== Homo sapiens Putative transmembrane protein 183BP (TMEM183BP) ==

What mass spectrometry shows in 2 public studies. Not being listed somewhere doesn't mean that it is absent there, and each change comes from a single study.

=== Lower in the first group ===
- day 4 vs day 0 of neuronal differentiation [H9 human embryonic stem cells differentiating into induced neurons by NGN2 induction]: 1.4x (n=2)
- day 6 vs day 0 of neuronal differentiation [H9 human embryonic stem cells differentiating into induced neurons by NGN2 induction]: 1.4x (n=2)
- day 8 vs day 0 of neuronal differentiation [H9 human embryonic stem cells differentiating into induced neurons by NGN2 induction]: 1.9x (n=2)
- day 10 vs day 0 of neuronal differentiation [H9 human embryonic stem cells differentiating into induced neurons by NGN2 induction]: 2.1x (n=2)
- day 12 vs day 0 of neuronal differentiation [H9 human embryonic stem cells differentiating into induced neurons by NGN2 induction]: 2.1x (n=2)

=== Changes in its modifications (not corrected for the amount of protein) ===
- K57 acetylation (Q1AE95): MS-275 (3 µM, 24 h) vs untreated [human HAP1 cells]: 2.5x higher (n=3)